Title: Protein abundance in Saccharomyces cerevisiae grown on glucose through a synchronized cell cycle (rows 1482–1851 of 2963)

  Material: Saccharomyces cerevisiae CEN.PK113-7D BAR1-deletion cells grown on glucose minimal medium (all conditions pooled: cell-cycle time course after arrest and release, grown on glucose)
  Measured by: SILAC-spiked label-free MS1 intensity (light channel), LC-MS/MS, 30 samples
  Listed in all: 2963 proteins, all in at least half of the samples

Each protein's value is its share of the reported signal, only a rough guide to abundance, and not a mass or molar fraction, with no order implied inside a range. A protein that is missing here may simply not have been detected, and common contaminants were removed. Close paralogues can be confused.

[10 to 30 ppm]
gene name,name
ABD1,mRNA cap guanine-N(7) methyltransferase
ACL4,Assembly chaperone of RPL4
ADD66,Proteasome assembly chaperone 2
AFG1,Protein AFG1
AFG2,ATPase family gene 2 protein
AGE2,ADP-ribosylation factor GTPase-activating protein effector protein 2
AIM18,"Altered inheritance of mitochondria protein 18, mitochondrial"
AIM2,Protein AIM2
AIM7,Protein AIM7
ARH1,"Probable NADPH:adrenodoxin oxidoreductase, mitochondrial"
ARL1,ADP-ribosylation factor-like protein 1
ARO9,Aromatic amino acid aminotransferase 2
ARP9,Actin-like protein ARP9
ASF1,Histone chaperone ASF1
AST1,Protein AST1
ATG27,Autophagy-related protein 27
ATG8,Autophagy-related protein 8
ATP12,"Protein ATP12, mitochondrial"
ATP14,"ATP synthase subunit H, mitochondrial"
AYR1,NADPH-dependent 1-acyldihydroxyacetone phosphate reductase
BCH1,Protein BCH1
BEM1,Bud emergence protein 1
BEM2,GTPase-activating protein BEM2/IPL2
BET3,Trafficking protein particle complex subunit BET3
BNA2,"Indoleamine 2,3-dioxygenase"
BNI5,Bud neck protein 5
BOL2,BolA-like protein 2
BRE1,E3 ubiquitin-protein ligase BRE1
BUD20,Bud site selection protein 20
BUD21,U3 small nucleolar RNA-associated protein 16
BUD22,Bud site selection protein 22
BUD32,EKC/KEOPS complex subunit BUD32
BUR6,Negative cofactor 2 complex subunit alpha
BZZ1,Protein BZZ1
CAB1,Pantothenate kinase CAB1
CAB4,Phosphopantetheine adenylyltransferase
CAF16,CCR4-associated factor 16
CAF20,Cap-associated protein CAF20
CAP2,F-actin-capping protein subunit beta
CBP4,Assembly factor CBP4
CCA1,"CCA tRNA nucleotidyltransferase, mitochondrial"
CEG1,mRNA-capping enzyme subunit alpha
CEM1,3-oxoacyl-[acyl-carrier-protein] synthase homolog
CET1,mRNA-capping enzyme subunit beta
CGI121,EKC/KEOPS complex subunit CGI121
CHD1,Chromo domain-containing protein 1
CIS3,Cell wall mannoprotein CIS3
CMC2,COX assembly mitochondrial protein 2
CNA1,Serine/threonine-protein phosphatase 2B catalytic subunit A1
COA1,Cytochrome c oxidase assembly factor 1
COA3,"Cytochrome c oxidase assembly factor 3, mitochondrial"
COQ1,"Hexaprenyl pyrophosphate synthase, mitochondrial"
COX20,"Cytochrome c oxidase assembly protein COX20, mitochondrial"
CPR7,Peptidyl-prolyl cis-trans isomerase CYP7
CRC1,Mitochondrial carnitine carrier
CRH1,Congo red hypersensitive protein 1
CTF4,DNA polymerase alpha-binding protein
CTT1,Catalase T
CYT2,Holocytochrome-c1 synthase
DBP7,ATP-dependent RNA helicase DBP7
DBP8,ATP-dependent RNA helicase DBP8
DCP1,mRNA-decapping enzyme subunit 1
DCP2,m7GpppN-mRNA hydrolase
DCS2,Inactive diphosphatase DCS2
DET1,Broad-range acid phosphatase DET1
DOS2,Protein DOS2
ECM14,Inactive metallocarboxypeptidase ECM14
ECM21,Protein ECM21
ECM29,Proteasome component ECM29
ECM31,3-methyl-2-oxobutanoate hydroxymethyltransferase
EFM4,Protein-lysine N-methyltransferase EFM4
EHD3,Small ribosomal subunit protein mS47
EMC1,ER membrane protein complex subunit 1
EMC2,ER membrane protein complex subunit 2
EMP47,Protein EMP47
EMP70,Transmembrane 9 superfamily member 1
EMW1,Essential for maintenance of the cell wall protein 1
ENT1,Epsin-1
ERG25,C-4 methylsterol oxidase ERG25
ERP2,Protein ERP2
ESF2,Pre-rRNA-processing protein ESF2
FAA2,Long-chain-fatty-acid--CoA ligase 2
FAP7,Adenylate kinase isoenzyme 6 homolog FAP7
FAR8,Factor arrest protein 8
FMP10,Uncharacterized mitochondrial membrane protein FMP10
FPR2,Peptidyl-prolyl cis-trans isomerase FPR2
FSH3,Family of serine hydrolases 3
FYV4,Small ribosomal subunit protein mS41
FYV7,rRNA-processing protein FYV7
GAL83,SNF1 protein kinase subunit beta-3
GCD10,tRNA (adenine(58)-N(1))-methyltransferase non-catalytic subunit TRM6
GCD14,tRNA (adenine(58)-N(1))-methyltransferase catalytic subunit TRM61
GLE2,mRNA export factor GLE2
GNA1,Glucosamine 6-phosphate N-acetyltransferase
GND2,"6-phosphogluconate dehydrogenase, decarboxylating 2"
GRH1,GRASP65 homolog protein 1
GSY2,Glycogen [starch] synthase isoform 2
GTS1,Protein GTS1
HRB1,Serine/arginine (SR)-type shuttling mRNA binding protein HRB1
HRK1,Serine/threonine-protein kinase HRK1
HSP150,Cell wall mannoprotein HSP150
HXT7,High-affinity hexose transporter HXT7
IAH1,Isoamyl acetate-hydrolyzing esterase
ICL2,Mitochondrial 2-methylisocitrate lyase ICL2
IGO1,mRNA stability protein IGO1
IMH1,Golgin IMH1
IMP3,U3 small nucleolar ribonucleoprotein protein IMP3
INO2,Protein INO2
INP53,Polyphosphatidylinositol phosphatase INP53
IPI3,Pre-rRNA-processing protein IPI3
IRC21,Increased recombination centers protein 21
ISN1,IMP-specific 5'-nucleotidase 1
IST2,Increased sodium tolerance protein 2
IXR1,Intrastrand cross-link recognition protein
JAC1,"J-type co-chaperone JAC1, mitochondrial"
KAP104,Importin subunit beta-2
LCP5,U3 small nucleolar ribonucleoprotein protein LCP5
LEO1,RNA polymerase-associated protein LEO1
LIP1,Ceramide synthase subunit LIP1
LIP5,"Lipoyl synthase, mitochondrial"
LSB5,LAS seventeen-binding protein 5
LSM3,LSM complex subunit LSM3
LSM5,LSM complex subunit LSM5
MAM33,Mitochondrial acidic protein MAM33
MBA1,"Inner membrane mitoribosome receptor MBA1, mitochondrial"
MCM2,DNA replication licensing factor MCM2
MCM3,DNA replication licensing factor MCM3
MCM4,DNA replication licensing factor MCM4
MCY1,Putative mitochondrial cysteine synthase
MDM20,N-terminal acetyltransferase B complex subunit MDM20
MDN1,Midasin
MEH1,Protein MEH1
MET8,Siroheme biosynthesis protein MET8
MGM1,"Dynamin-like GTPase MGM1, mitochondrial"
MHT1,Homocysteine S-methyltransferase 1
MIC12,MICOS complex subunit MIC12
MIC27,MICOS complex subunit MIC27
MLP1,Protein MLP1
MNN10,"Probable alpha-1,6-mannosyltransferase MNN10"
MNN11,"Probable alpha-1,6-mannosyltransferase MNN11"
MOT2,General negative regulator of transcription subunit 4
MRP10,Small ribosomal subunit protein mS37
MRP17,Small ribosomal subunit protein bS6m
MRP20,Large ribosomal subunit protein uL23m
MRP49,Large ribosomal subunit protein mL61
MRPL1,Large ribosomal subunit protein uL1m
MRPL19,Large ribosomal subunit protein uL11m
MRPL25,Large ribosomal subunit protein mL59
MRPL27,Large ribosomal subunit protein mL41
MRPL28,Large ribosomal subunit protein mL40
MRPL36,Large ribosomal subunit protein bL31m
MRPL39,Large ribosomal subunit protein bL33m
MRPL44,Large ribosomal subunit protein mL53
MRPL50,Large ribosomal subunit protein bL9m
MRPL6,Large ribosomal subunit protein uL6m
MRPS12,Small ribosomal subunit protein uS12m
MRPS28,Small ribosomal subunit protein uS15m
MSC3,Meiotic sister-chromatid recombination protein 3
MSH6,DNA mismatch repair protein MSH6
MTR2,mRNA transport regulator MTR2
MVP1,Sorting nexin MVP1
MXR2,Peptide methionine sulfoxide reductase 2
NAM7,ATP-dependent helicase NAM7
NAS2,Probable 26S proteasome regulatory subunit p27
NHP10,Non-histone protein 10
NHP6B,Non-histone chromosomal protein 6B
NIC96,Nucleoporin NIC96
NNR1,NAD(P)H-hydrate epimerase
NOC3,Nucleolar complex-associated protein 3
NOT3,General negative regulator of transcription subunit 3
NOT5,General negative regulator of transcription subunit 5
NTH1,Cytosolic neutral trehalase
NUC1,Mitochondrial nuclease
NUP1,Nucleoporin NUP1
NUP116,Nucleoporin NUP116/NSP116
NUP133,Nucleoporin NUP133
NUP145,Nucleoporin NUP145
NUP192,Nucleoporin NUP192
NUP82,Nucleoporin NUP82
OSH2,Oxysterol-binding protein homolog 2
OTU2,OTU domain-containing protein 2
OYE3,NADPH dehydrogenase 3
PAM17,"Presequence translocated-associated motor subunit PAM17, mitochondrial"
PAR32,Protein PAR32
PBR1,Uncharacterized oxidoreductase YNL181W
PBS2,MAP kinase kinase PBS2
PCC1,EKC/KEOPS complex subunit PCC1
PEP1,Vacuolar protein sorting/targeting protein VPS10
PEP8,Carboxypeptidase Y-deficient protein 8
PET191,Mitochondrial protein PET191
PEX11,Peroxisomal membrane protein PMP27
PEX19,Peroxisomal membrane protein import receptor PEX19
PEX25,Peroxisomal membrane protein PEX25
PGA3,Plasma membrane-associated coenzyme Q6 reductase PGA3
PHA2,Probable prephenate dehydratase
PHO8,Repressible alkaline phosphatase
PIC2,Mitochondrial phosphate carrier protein 2
PMR1,Calcium-transporting ATPase 1
PMU1,Probable phosphoglycerate mutase PMU1
PNP1,Purine nucleoside phosphorylase
POS5,"NADH kinase POS5, mitochondrial"
PPH22,Serine/threonine-protein phosphatase PP2A-2 catalytic subunit
PPN1,Endopolyphosphatase
PRI1,DNA primase small subunit
PRP19,Pre-mRNA-processing factor 19
PRS2,Ribose-phosphate pyrophosphokinase 2
PTC7,"Protein phosphatase 2C homolog 7, mitochondrial"
PUF4,Pumilio homology domain family member 4
PWP2,Periodic tryptophan protein 2
QCR9,"Cytochrome b-c1 complex subunit 9, mitochondrial"
RAD52,DNA repair and recombination protein RAD52
RAS1,Ras-like protein 1
RAT1,5'-3' exoribonuclease 2
RBA50,RNA polymerase II-associated protein RBA50
RCF1,"Respiratory supercomplex factor 1, mitochondrial"
RCK2,Serine/threonine-protein kinase RCK2
RCN2,Regulator of calcineurin 2
REG1,Resistance to glucose repression protein 1
RFA2,Replication factor A protein 2
RFC1,Replication factor C subunit 1
RFC2,Replication factor C subunit 2
RFC4,Replication factor C subunit 4
RFC5,Replication factor C subunit 5
RHO2,GTP-binding protein RHO2
RIB1,GTP cyclohydrolase-2
RIM4,Meiotic activator RIM4
RMT2,Protein arginine N-methyltransferase 2
RNH70,RNA exonuclease 1
RPA14,DNA-directed RNA polymerase I subunit RPA14
RPC34,DNA-directed RNA polymerase III subunit RPC6
RPC53,DNA-directed RNA polymerase III subunit RPC4
RPN13,26S proteasome regulatory subunit RPN13
RRP1,Ribosomal RNA-processing protein 1
RRP45,Exosome complex component RRP45
RRP8,25S rRNA (adenine(645)-N(1))-methyltransferase
RSA3,Ribosome assembly protein 3
RSC4,Chromatin structure-remodeling complex subunit RSC4
RSC58,Chromatin structure-remodeling complex protein RSC58
RSC6,Chromatin structure-remodeling complex protein RSC6
RSM10,Small ribosomal subunit protein uS10m
RSM24,Small ribosomal subunit protein mS35
RSM26,Small ribosomal subunit protein mS42
RTC6,Large ribosomal subunit protein bL36m
SAM4/YMR321C,Homocysteine S-methyltransferase 2
SBH1,Protein transport protein SBH1
SBH2,Protein transport protein SBH2
SCH9,Serine/threonine-protein kinase SCH9
SCO1,"Protein SCO1, mitochondrial"
SCW10,Probable family 17 glucosidase SCW10
SDA1,Protein SDA1
SDH5,"Succinate dehydrogenase assembly factor 2, mitochondrial"
SDH7,"Succinate dehydrogenase assembly factor 3, mitochondrial"
SDS24,Protein SDS24
SEC1,Protein transport protein SEC1
SEC22,Protein transport protein SEC22
SEC7,ADP-ribosylation factor guanine nucleotide-exchange factor SEC7
SFH1,Chromatin structure-remodeling complex subunit SFH1
SGN1,RNA-binding protein SGN1
SGT1,Protein SGT1
SHE3,SWI5-dependent HO expression protein 3
SHE4,SWI5-dependent HO expression protein 4
SIN3,Transcriptional regulatory protein SIN3
SKI3,Superkiller protein 3
SKP1,Suppressor of kinetochore protein 1
SLC1,1-acyl-sn-glycerol-3-phosphate acyltransferase
SMB1,Small nuclear ribonucleoprotein-associated protein B
SMC1,Structural maintenance of chromosomes protein 1
SMC3,Structural maintenance of chromosomes protein 3
SMM1,tRNA-dihydrouridine(20) synthase [NAD(P)+]
SMY1,Kinesin-related protein SMY1
SMY2,Protein SMY2
SNC2,Synaptobrevin homolog 2
SOK1,Protein SOK1
SOL1,6-phosphogluconolactonase-like protein 1
SOL2,6-phosphogluconolactonase-like protein 2
SPA2,Protein SPA2
SPS19,"Peroxisomal 2,4-dienoyl-CoA reductase SPS19 [(3E)-enoyl-CoA-producing]"
SPT15,TATA-box-binding protein
SRP14,Signal recognition particle subunit SRP14
STE20,Serine/threonine-protein kinase STE20
STE4,Guanine nucleotide-binding protein subunit beta
STR2,Cystathionine gamma-synthase
SUA7,Transcription initiation factor IIB
SUB1,RNA polymerase II transcriptional coactivator SUB1
SYH1,SMY2 homolog 2
TAF12,SAGA complex/transcription factor TFIID complex subunit TAF12
TAH18,NADPH-dependent diflavin oxidoreductase 1
TCD2,tRNA threonylcarbamoyladenosine dehydratase 2
TDA10,Probable ATP-dependent kinase TDA10
TDA3,Putative oxidoreductase TDA3
TES1,Peroxisomal acyl-coenzyme A thioester hydrolase 1
TIM17,Mitochondrial import inner membrane translocase subunit TIM17
TIM18,Mitochondrial import inner membrane translocase subunit TIM18
TMA16,Translation machinery-associated protein 16
TMA17,Translation machinery-associated protein 17
TOH1,"Probable circularly permuted 1,3-beta-glucanase YJL171C"
TOM20,Mitochondrial import receptor subunit TOM20
TOM5,Mitochondrial import receptor subunit TOM5
TOM6,Mitochondrial import receptor subunit TOM6
TOP1,DNA topoisomerase 1
TPK3,cAMP-dependent protein kinase type 3
TRL1,tRNA ligase
TRM10,tRNA (guanine(9)-N1)-methyltransferase
TRM11,tRNA (guanine(10)-N(2))-methyltransferase
TRM44,tRNA (uracil-O(2)-)-methyltransferase
TSL1,Trehalose synthase complex regulatory subunit TSL1
UBC13,Ubiquitin-conjugating enzyme E2 13
UBP1,Ubiquitin carboxyl-terminal hydrolase 1
UBP15,Ubiquitin carboxyl-terminal hydrolase 15
UBX7,UBX domain-containing protein 7
UFD1,Ubiquitin fusion degradation protein 1
UGA2,Succinate-semialdehyde dehydrogenase [NADP(+)]
UGO1,Mitochondrial fusion and transport protein UGO1
UME1,Transcriptional regulatory protein UME1
URA8,CTP synthase 2
URE2,Transcriptional regulator URE2
USO1,Intracellular protein transport protein USO1
UTP15,U3 small nucleolar RNA-associated protein 15
UTP18,U3 small nucleolar RNA-associated protein 18
UTP23,rRNA-processing protein UTP23
UTP8,U3 small nucleolar RNA-associated protein 8
VAR1,Small ribosomal subunit protein uS3m
VPS17,Vacuolar protein sorting-associated protein 17
VPS24,Vacuolar protein-sorting-associated protein 24
VPS29,Vacuolar protein sorting-associated protein 29
VPS45,Vacuolar protein sorting-associated protein 45
VPS75,Vacuolar protein sorting-associated protein 75
VTC1,Vacuolar transporter chaperone complex subunit 1
VTC2,Vacuolar transporter chaperone complex subunit 2
WBP1,Dolichyl-diphosphooligosaccharide--protein glycosyltransferase subunit WBP1
WHI2,Growth regulation protein
YBR242W,5'-deoxynucleotidase YBR242W
YBT1,ATP-dependent bile acid permease
YCK1,Casein kinase I homolog 1
YCK2,Casein kinase I homolog 2
YCR016W,Uncharacterized protein YCR016W
YCR051W,Ankyrin repeat-containing protein YCR051W
YCR090C,UPF0587 protein YCR090C
YDL144C,Uncharacterized protein YDL144C
YDR061W,Uncharacterized ABC transporter ATP-binding protein YDR061W
YDR115W,Large ribosomal subunit protein bL34m
YET3,Endoplasmic reticulum transmembrane protein 3
YFR016C,Uncharacterized protein YFR016C
YGL041W-A,"Uncharacterized protein YGL041W-A, mitochondrial"
YGL082W,Uncharacterized protein YGL082W
YGL108C,Uncharacterized protein YGL108C
YGL242C,Ankyrin repeat-containing protein YGL242C
YGR021W,Probable transcriptional regulatory protein HAH1
YHR097C,Uncharacterized protein YHR097C
YHR138C,Uncharacterized protein YHR138C
YIL108W,Putative zinc metalloproteinase YIL108W
YJL213W,Uncharacterized protein YJL213W
YKR018C,IML2-like protein YKR018C
YLR118C,Acyl-protein thioesterase 1
YLR225C,Uncharacterized SVF1-like protein YLR225C
YMC1,Mitochondrial glycine transporter YMC1
YML079W,Uncharacterized protein YML079W
YML6,Large ribosomal subunit protein uL4m
YMR295C,Uncharacterized protein YMR295C
YNL040W,Putative alanyl-tRNA editing protein alaX
YNL115C,Uncharacterized vacuolar membrane protein YNL115C
YNR034W-A,Uncharacterized protein YNR034W-A
YNR040W,Uncharacterized protein YNR040W
YOR020W-A,Uncharacterized protein YOR020W-A
YPR063C,Uncharacterized protein YPR063C
YPR127W,Putative pyridoxal reductase
YRA2,RNA annealing protein YRA2
YTA12,Mitochondrial inner membrane m-AAA protease component YTA12
ZIM17,Mitochondrial protein import protein ZIM17
ZTA1,Probable quinone oxidoreductase